Title: Vibrio cholerae ffh (Signal recognition particle protein) [Q9KUG1]

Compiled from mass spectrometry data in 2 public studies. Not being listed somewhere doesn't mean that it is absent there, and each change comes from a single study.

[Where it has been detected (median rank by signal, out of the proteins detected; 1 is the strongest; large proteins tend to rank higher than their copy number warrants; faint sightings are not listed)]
- cultured cells: #310 of 2200 (1 study)

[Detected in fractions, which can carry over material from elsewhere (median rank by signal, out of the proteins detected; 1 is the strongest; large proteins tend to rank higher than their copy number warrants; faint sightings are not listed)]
- cultured cells, membranes: #220 of 1700 (1 study)

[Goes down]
- luxO knockout vs wild type [Vibrio cholerae cells]: 1.3x (n=4)